# Gossypium hirsutum 66 kDa stress protein (LOC107921291)

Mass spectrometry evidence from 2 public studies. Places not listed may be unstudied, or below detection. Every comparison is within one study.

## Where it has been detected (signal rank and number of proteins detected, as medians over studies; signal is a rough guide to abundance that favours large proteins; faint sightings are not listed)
mature pollen; #120 of 4400 (1 study)
pollen, binucleate microspore stage; #490 of 4500 (1 study)
pollen; #260 of 810 (1 study)
pollen, tetrad stage; #2300 of 4400 (1 study)
pollen, uninucleate microspore stage; #2500 of 4400 (1 study)